CL 18:2_16:1_16:1_18:2

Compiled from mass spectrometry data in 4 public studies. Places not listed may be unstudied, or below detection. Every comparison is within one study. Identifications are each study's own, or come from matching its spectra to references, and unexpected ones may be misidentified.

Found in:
- liver (Mus musculus) — 2 studies
- A549 cells (Homo sapiens) — 1 study
- LS174T cells (Homo sapiens) — 1 study
- MIA PaCa-2 cells (Homo sapiens) — 1 study

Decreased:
- hepatocyte-specific Fitm2 knockout vs floxed control, in liver of chow-fed mice: 3.2× (n=5)